**GIGYF2 (GYF domain-containing protein), Gallus gallus**

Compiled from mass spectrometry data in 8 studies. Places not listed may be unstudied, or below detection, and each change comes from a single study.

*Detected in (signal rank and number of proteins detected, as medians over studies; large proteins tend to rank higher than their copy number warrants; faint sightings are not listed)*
bursa of Fabricius (Gallus gallus with Reticuloendotheliosis virus) — no. 1100 of 5600 (1 study)
midbrain — no. 1400 of 5800 (1 study)
DT40 cells — no. 1700 of 5100 (2 studies, 1400 to 2000)
brain — no. 3700 of 6300 (1 study)

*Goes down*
chondrogenic micromass cultures from chicken embryonic limb bud chondroprogenitor cells | day 6 vs day 1 of chondrogenic culture | 1.9x (n=3)

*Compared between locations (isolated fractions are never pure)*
Gallus gallus embryo cells | migrasomes (collagen) vs cell body | 1.8x lower (n=3)
Gallus gallus embryo cells | migrasomes (trypsin) vs cell body | 2.1x lower (n=2)

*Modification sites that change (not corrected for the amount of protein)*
S381 phosphorylation (A0A1D5PV32): chicken embryos (blastoderm) | diapause (cold storage at 16 °C for about a week) vs fresh | 1.5x higher (n=3)